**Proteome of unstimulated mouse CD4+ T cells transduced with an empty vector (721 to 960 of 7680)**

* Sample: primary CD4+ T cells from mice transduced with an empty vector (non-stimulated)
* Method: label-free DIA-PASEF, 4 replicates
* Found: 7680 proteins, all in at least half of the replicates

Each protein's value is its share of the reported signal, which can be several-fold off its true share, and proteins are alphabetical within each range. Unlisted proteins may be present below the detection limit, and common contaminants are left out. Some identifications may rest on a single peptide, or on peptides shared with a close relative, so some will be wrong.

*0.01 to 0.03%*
* Aacs
* Aars1
* Abce1
* Abcf1
* Acaa2
* Acot7
* Actn1
* Add1
* Adh5
* Adk
* Adsl
* Adss2
* Aip
* Aldh18a1
* Aldh2
* Aldh9a1
* Ap3b1
* Apoa1
* Apobec3
* Aprt
* Arcn1
* Arhgap1
* Arhgef1
* Arpp19
* Asl
* Atp1b3
* Atp2a3
* Atp5mg
* Avl9
* Baz1b
* Bcap31
* Bcat2
* Bclaf1
* Bin1
* Bin2
* Blvra
* Capns1
* Cbfb
* Cbx1
* Cd3g
* Cd4
* Cd44
* Cdc37
* Cdv3
* Chchd3
* Chd4
* Chordc1
* Cmpk1
* Cnn2
* Copa
* Copb1
* Coro1b
* Coro1c
* Cox5b
* Cox7b
* Cpsf6
* Creb1
* Csk
* Csnk2a1
* Csnk2b
* Cstf1
* Cstf2
* Ctsd
* Cyb5b
* Cyrib
* Dcps
* Ddb1
* Ddx1
* Ddx19a
* Dlst
* Dnm2
* Dock2
* Dync1h1
* Edf1
* Efhd2
* Eif2a
* Eif3j1
* Eif4g1
* Erap1
* Ero1a
* Etf1
* Farsa
* Farsb
* Flna
* Fmnl1
* Fyb1
* Fyn
* Gart
* Gbp2
* Glod4
* Glrx3
* Gm2a
* Gnb2
* Gpx1
* Grap2
* Gsn
* Hcfc1
* Hdgf
* Hk2
* Hm13
* Hmga1
* Hmgb3
* Hnrnpul1
* Hsd17b10
* Iars1
* Idh3b
* Idi1
* Ifi47
* Il16
* Ilf3
* Impa2
* Kbtbd11
* Lap3
* Lcp2
* Map2k2
* Mapk1
* Mars1
* Mbnl1
* Mcts1
* Mtco1
* Nans
* Naxe
* Nolc1
* Nop2
* Npm3
* Nucb1
* Nudt5
* Nup93
* Ola1
* Otub1
* Oxsr1
* Pcnp
* Pdap1
* Pdcd10
* Pdcd5
* Pdcd6
* Pdcd6ip
* Pfas
* Pfdn2
* Pgm1
* Plg
* Pmpcb
* Pnn
* Pole
* Ppih
* Ppp1cc
* Pqbp1
* Prdx4
* Prdx5
* Prkcq
* Prpf8
* Prps1
* Psma2
* Psmc5
* Psmc6
* Psmd14
* Ptbp3
* Pycr2
* Rab35
* Rab8a
* Rab8b
* Rangap1
* Raver1
* Rbm22
* Rbmxl1
* Rbx1
* Reep5
* Rfc2
* Rhog
* Rnh1
* Rnps1
* Rpap2
* Rpl22l1
* S100a13
* Safb
* Sap18b
* Sdhc
* Sec61a1
* Serpinb9
* Sf3a1
* Sf3a2
* Sfxn1
* Sh3bp1
* Sh3kbp1
* Shmt1
* Slc16a1
* Slc16a3
* Slc7a5
* Smarcc2
* Smc2
* Snrnp200
* Snrpb2
* Snrpc
* Sp100
* Spcs3
* Sptan1
* Sptbn1
* Srrm2
* Srrt
* Srsf10
* Ssr4
* Stat5a
* Sting1
* Stk26
* Stk4
* Stt3a
* Suclg1
* Sugt1
* Tap2
* Tars1
* Tatdn1
* Tfrc
* Tgm2
* Thoc6
* Tmed5
* Tmem109
* Tmem14c
* Tmod3
* Tomm20
* Tomm34
* Top1
* Tpp2
* Tpr
* Tra2a
* Tsn
* Twf2
* Tyms
* U2surp
* Ubap2l
* Ubtf
* Ubxn1
* Ubxn2b
* Uchl5
* Usp5
* Usp9x
* Vrk1
* Was
* Wipf1
* Xrcc5
* Yars1